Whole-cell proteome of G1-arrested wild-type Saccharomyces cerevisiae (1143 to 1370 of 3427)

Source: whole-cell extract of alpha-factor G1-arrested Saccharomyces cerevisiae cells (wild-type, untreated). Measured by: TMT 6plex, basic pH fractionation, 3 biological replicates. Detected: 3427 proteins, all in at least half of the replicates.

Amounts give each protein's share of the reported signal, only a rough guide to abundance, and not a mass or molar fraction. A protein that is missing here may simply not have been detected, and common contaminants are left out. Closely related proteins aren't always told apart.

rank,gene name,protein,abundance (%)
1143,UBP1,Ubiquitin carboxyl-terminal hydrolase 1,0.019
1144,APT1,Adenine phosphoribosyltransferase 1,0.019
1145,MCK1,Protein kinase MCK1,0.019
1146,RBG1,Ribosome-interacting GTPase 1,0.019
1147,SNF2,Transcription regulatory protein SNF2,0.019
1148,YCR016W,Uncharacterized protein YCR016W,0.019
1149,CAB3,Coenzyme A biosynthesis protein 3,0.019
1150,IXR1,Intrastrand cross-link recognition protein,0.019
1151,GIN4,Serine/threonine-protein kinase GIN4,0.019
1152,URA3,Orotidine 5'-phosphate decarboxylase,0.019
1153,DOS2,Protein DOS2,0.019
1154,PLB2,Lysophospholipase 2,0.019
1155,PDR16,Phosphatidylinositol transfer protein PDR16,0.019
1156,OSM1,Fumarate reductase 2,0.019
1157,PAM18,Mitochondrial import inner membrane translocase subunit TIM14,0.019
1158,SAP185,SIT4-associating protein SAP185,0.019
1159,RTT102,Regulator of Ty1 transposition protein 102,0.018
1160,HIS3,Imidazoleglycerol-phosphate dehydratase,0.018
1161,SKI3,Superkiller protein 3,0.018
1162,RRP7,Ribosomal RNA-processing protein 7,0.018
1163,PFD1,Prefoldin subunit 1,0.018
1164,UBX4,UBX domain-containing protein 4,0.018
1165,RCL1,rRNA processing protein RCL1,0.018
1166,ALB1,Ribosome biogenesis protein ALB1,0.018
1167,ARE2,Sterol O-acyltransferase 2,0.018
1168,BRX1,Ribosome biogenesis protein BRX1,0.018
1169,ECM21,Protein ECM21,0.018
1170,NMA111,Pro-apoptotic serine protease NMA111,0.018
1171,YHI9,Uncharacterized isomerase YHI9,0.018
1172,TIM9,Mitochondrial import inner membrane translocase subunit TIM9,0.018
1173,CDC12,Cell division control protein 12,0.018
1174,SPT5,Transcription elongation factor SPT5,0.018
1175,RRP9,Ribosomal RNA-processing protein 9,0.018
1176,NIP7,60S ribosome subunit biogenesis protein NIP7,0.018
1177,RVB2,RuvB-like protein 2,0.018
1178,GUT2,"Glycerol-3-phosphate dehydrogenase, mitochondrial",0.018
1179,ERP2,Protein ERP2,0.018
1180,REI1,Cytoplasmic 60S subunit biogenesis factor REI1,0.018
1181,RPS26A,Small ribosomal subunit protein eS26A,0.018
1182,MSI1,Histone-binding protein MSI1,0.018
1183,CRH1,Congo red hypersensitive protein 1,0.018
1184,ESS1,Peptidyl-prolyl cis-trans isomerase ESS1,0.018
1185,SRN2,Protein SRN2,0.018
1186,EMI2,Putative glucokinase-2,0.018
1187,BOS1,Protein transport protein BOS1,0.018
1188,RFA1,Replication factor A protein 1,0.018
1189,GLO2,"Hydroxyacylglutathione hydrolase, cytoplasmic isozyme",0.018
1190,PPX1,Polyphosphatase,0.018
1191,PEP12,Syntaxin PEP12,0.018
1192,RSC3,Chromatin structure-remodeling complex protein RSC3,0.018
1193,TFG1,Transcription initiation factor IIF subunit alpha,0.018
1194,PUF4,Pumilio homology domain family member 4,0.018
1195,CAT2,"Carnitine O-acetyltransferase, mitochondrial",0.018
1196,SWH1,Oxysterol-binding protein homolog 1,0.018
1197,YMR027W,Damage-control phosphatase YMR027W,0.018
1198,RSC4,Chromatin structure-remodeling complex subunit RSC4,0.018
1199,RPS7B,Small ribosomal subunit protein eS7B,0.018
1200,YNR065C,Uncharacterized membrane glycoprotein YNR065C,0.018
1201,GAR1,H/ACA ribonucleoprotein complex subunit GAR1,0.018
1202,PMR1,Calcium-transporting ATPase 1,0.018
1203,SHB17,"Sedoheptulose 1,7-bisphosphatase",0.018
1204,MED4,Mediator of RNA polymerase II transcription subunit 4,0.018
1205,HRD3,ERAD-associated E3 ubiquitin-protein ligase component HRD3,0.018
1206,HIF1,HAT1-interacting factor 1,0.018
1207,CSL4,Exosome complex component CSL4,0.018
1208,MNN10,"Probable alpha-1,6-mannosyltransferase MNN10",0.018
1209,APE1,Vacuolar aminopeptidase 1,0.018
1210,HNT1,Adenosine 5'-monophosphoramidase HNT1,0.018
1211,MNN9,Mannan polymerase complexes subunit MNN9,0.018
1212,HAA1,Transcriptional activator HAA1,0.018
1213,BCH1,Protein BCH1,0.017
1214,SKG3,Protein SKG3,0.017
1215,ARC40,Actin-related protein 2/3 complex subunit 1,0.017
1216,SEC3,Exocyst complex component SEC3,0.017
1217,MSS116,"ATP-dependent RNA helicase MSS116, mitochondrial",0.017
1218,RSM28,Small ribosomal subunit protein mS46,0.017
1219,COQ1,"Hexaprenyl pyrophosphate synthase, mitochondrial",0.017
1220,LAP2,Leucine aminopeptidase 2,0.017
1221,RHO1,GTP-binding protein RHO1,0.017
1222,MRP20,Large ribosomal subunit protein uL23m,0.017
1223,HHF1,Histone H4,0.017
1224,POM34,Nucleoporin POM34,0.017
1225,HMF1,Protein HMF1,0.017
1226,HXT1,Low-affinity glucose transporter HXT1,0.017
1227,PMT2,Dolichyl-phosphate-mannose--protein mannosyltransferase 2,0.017
1228,CDC1,Cell division control protein 1,0.017
1229,PST1,Cell wall mannoprotein PST1,0.017
1230,STF2,ATPase-stabilizing factor 15 kDa protein,0.017
1231,NSA2,Ribosome biogenesis protein NSA2,0.017
1232,IML2,Inclusion body clearance protein IML2,0.017
1233,GCV3,"Glycine cleavage system H protein, mitochondrial",0.017
1234,YOR131C,Uncharacterized hydrolase YOR131C,0.017
1235,UTR2,Congo red hypersensitive protein 2,0.017
1236,REX2,"Oligoribonuclease, mitochondrial",0.017
1237,BUR6,Negative cofactor 2 complex subunit alpha,0.017
1238,CDC11,Cell division control protein 11,0.017
1239,COQ8,"Atypical kinase COQ8, mitochondrial",0.017
1240,UTP11,U3 small nucleolar RNA-associated protein 11,0.017
1241,ATP19,"ATP synthase subunit K, mitochondrial",0.017
1242,NUP100,Nucleoporin NUP100/NSP100,0.017
1243,MSS51,"Protein MSS51, mitochondrial",0.017
1244,SEN1,Helicase SEN1,0.017
1245,NAN1,NET1-associated nuclear protein 1,0.017
1246,YGR250C,Uncharacterized RNA-binding protein YGR250C,0.017
1247,PEA2,Protein PEA2,0.017
1248,YPT32,GTP-binding protein YPT32/YPT11,0.017
1249,DBP8,ATP-dependent RNA helicase DBP8,0.017
1250,RPN7,26S proteasome regulatory subunit RPN7,0.017
1251,PUS4,tRNA pseudouridine synthase 4,0.017
1252,RAD52,DNA repair and recombination protein RAD52,0.017
1253,RAX2,Bud site selection protein RAX2,0.017
1254,UBP10,Ubiquitin carboxyl-terminal hydrolase 10,0.017
1255,TIF11,Eukaryotic translation initiation factor 1A,0.017
1256,YMR196W,Uncharacterized protein YMR196W,0.017
1257,CPA1,Carbamoyl phosphate synthase arginine-specific small chain,0.017
1258,YGR021W,Probable transcriptional regulatory protein HAH1,0.017
1259,HTL1,High temperature lethal protein 1,0.017
1260,SER3,D-3-phosphoglycerate dehydrogenase 1,0.017
1261,GSH1,Glutamate--cysteine ligase,0.017
1262,RFS1,Protein RFS1,0.017
1263,SEC9,Protein transport protein SEC9,0.017
1264,CDC10,Cell division control protein 10,0.017
1265,WBP1,Dolichyl-diphosphooligosaccharide--protein glycosyltransferase subunit WBP1,0.017
1266,PHO23,Transcriptional regulatory protein PHO23,0.017
1267,SLT2,Mitogen-activated protein kinase SLT2/MPK1,0.017
1268,GSF2,Glucose-signaling factor 2,0.017
1269,QNS1,Glutamine-dependent NAD(+) synthetase,0.017
1270,DID4,DOA4-independent degradation protein 4,0.017
1271,MRP4,Small ribosomal subunit protein uS2m,0.017
1272,HEL2,E3 ubiquitin-protein ligase HEL2,0.016
1273,TSC13,Very-long-chain enoyl-CoA reductase,0.016
1274,DOA1,Protein DOA1,0.016
1275,PRM4,Pheromone-regulated membrane protein 4,0.016
1276,TOA2,Transcription initiation factor IIA subunit 2,0.016
1277,TAF6,SAGA complex/transcription factor TFIID complex subunit TAF6,0.016
1278,NOP14,Nucleolar complex protein 14,0.016
1279,MAP2,Methionine aminopeptidase 2,0.016
1280,KTR4,Probable mannosyltransferase KTR4,0.016
1281,FSF1,Sideroflexin FSF1,0.016
1282,GIP3,GLC7-interacting protein 3,0.016
1283,HEM1,"5-aminolevulinate synthase, mitochondrial",0.016
1284,EUG1,Protein disulfide-isomerase EUG1,0.016
1285,SML1,Ribonucleotide reductase inhibitor protein SML1,0.016
1286,RSC58,Chromatin structure-remodeling complex protein RSC58,0.016
1287,CDC39,General negative regulator of transcription subunit 1,0.016
1288,GCY1,Glycerol 2-dehydrogenase (NADP(+)),0.016
1289,YBR085C-A,Uncharacterized protein YBR085C-A,0.016
1290,TYW1,S-adenosyl-L-methionine-dependent tRNA 4-demethylwyosine synthase,0.016
1291,SRM1,Guanine nucleotide exchange factor SRM1,0.016
1292,FOL2,GTP cyclohydrolase 1,0.016
1293,PGA3,Plasma membrane-associated coenzyme Q6 reductase PGA3,0.016
1294,YGR017W,Uncharacterized protein YGR017W,0.016
1295,VMA7,V-type proton ATPase subunit F,0.016
1296,MRPL1,Large ribosomal subunit protein uL1m,0.016
1297,RBG2,Ribosome-interacting GTPase 2,0.016
1298,EAP1,Protein EAP1,0.016
1299,HRK1,Serine/threonine-protein kinase HRK1,0.016
1300,INP52,Polyphosphatidylinositol phosphatase INP52,0.016
1301,XPT1,Xanthine phosphoribosyltransferase 1,0.016
1302,TUB3,Tubulin alpha-3 chain,0.016
1303,URA4,Dihydroorotase,0.016
1304,ASF1,Histone chaperone ASF1,0.016
1305,MRH1,Protein MRH1,0.016
1306,SNF1,Carbon catabolite-derepressing protein kinase,0.016
1307,DID2,Vacuolar protein-sorting-associated protein 46,0.016
1308,YGR210C,Uncharacterized GTP-binding protein YGR210C,0.016
1309,SAS10,Something about silencing protein 10,0.016
1310,YNR021W,UPF0674 endoplasmic reticulum membrane protein YNR021W,0.016
1311,BUD3,Bud site selection protein 3,0.016
1312,CDC36,General negative regulator of transcription subunit 2,0.016
1313,RPS21B,Small ribosomal subunit protein eS21B,0.016
1314,EFM5,Protein-lysine N-methyltransferase EFM5,0.016
1315,GTS1,Protein GTS1,0.016
1316,UTR4,Enolase-phosphatase E1,0.016
1317,EPS1,ER-retained PMA1-suppressing protein 1,0.016
1318,UTP7,U3 small nucleolar RNA-associated protein 7,0.016
1319,NOP9,Nucleolar protein 9,0.016
1320,ATP20,"ATP synthase subunit g, mitochondrial",0.016
1321,RUP1,UBA domain-containing protein RUP1,0.016
1322,NUP84,Nucleoporin NUP84,0.016
1323,SPB1,27S pre-rRNA (guanosine(2922)-2'-O)-methyltransferase,0.015
1324,MAM3,Protein MAM3,0.015
1325,SEC28,Coatomer subunit epsilon,0.015
1326,GPI17,GPI transamidase component GPI17,0.015
1327,RLP24,Ribosome biogenesis protein RLP24,0.015
1328,MAK5,ATP-dependent RNA helicase MAK5,0.015
1329,STV1,"V-type proton ATPase subunit a, Golgi isoform",0.015
1330,YLR413W,Cell membrane protein YLR413W,0.015
1331,OST3,Dolichyl-diphosphooligosaccharide--protein glycosyltransferase subunit 3,0.015
1332,MSC7,Putative aldehyde dehydrogenase-like protein YHR039C,0.015
1333,PDH1,Probable 2-methylcitrate dehydratase,0.015
1334,AFR1,Protein AFR1,0.015
1335,NGG1,SAGA complex subunit NGG1,0.015
1336,HOC1,Putative glycosyltransferase HOC1,0.015
1337,VPS35,Vacuolar protein sorting-associated protein 35,0.015
1338,ARP9,Actin-like protein ARP9,0.015
1339,SVF1,Ceramide-binding protein SVF1,0.015
1340,PDC5,Pyruvate decarboxylase isozyme 2,0.015
1341,EDC3,Enhancer of mRNA-decapping protein 3,0.015
1342,TCB1,Tricalbin-1,0.015
1343,TFC7,Transcription factor tau 55 kDa subunit,0.015
1344,COG2,Conserved oligomeric Golgi complex subunit 2,0.015
1345,KTR3,Probable mannosyltransferase KTR3,0.015
1346,CBP3,"Protein CBP3, mitochondrial",0.015
1347,BEM3,GTPase-activating protein BEM3,0.015
1348,MRPL10,Large ribosomal subunit protein uL15m,0.015
1349,VTI1,t-SNARE VTI1,0.015
1350,TYR1,Prephenate dehydrogenase [NADP(+)],0.015
1351,TIM23,Mitochondrial import inner membrane translocase subunit TIM23,0.015
1352,URA5,Orotate phosphoribosyltransferase 1,0.015
1353,HPT1,Hypoxanthine-guanine phosphoribosyltransferase,0.015
1354,DAD3,DASH complex subunit DAD3,0.015
1355,RPS0B,Small ribosomal subunit protein uS2B,0.015
1356,RSM19,Small ribosomal subunit protein uS19m,0.015
1357,SKI2,Antiviral helicase SKI2,0.015
1358,OSH2,Oxysterol-binding protein homolog 2,0.015
1359,PPZ1,Serine/threonine-protein phosphatase PP-Z1,0.015
1360,CKB1,Casein kinase II subunit beta,0.015
1361,SEH1,Nucleoporin SEH1,0.015
1362,CBK1,Serine/threonine-protein kinase CBK1,0.015
1363,PXR1,Protein PXR1,0.015
1364,VPS30,Vacuolar protein sorting-associated protein 30,0.015
1365,PTC3,Protein phosphatase 2C homolog 3,0.015
1366,SEG1,Eisosome protein SEG1,0.015
1367,RPL30,Large ribosomal subunit protein eL30,0.015
1368,PRP19,Pre-mRNA-processing factor 19,0.015
1369,NHP6B,Non-histone chromosomal protein 6B,0.015
1370,PYC2,Pyruvate carboxylase 2,0.015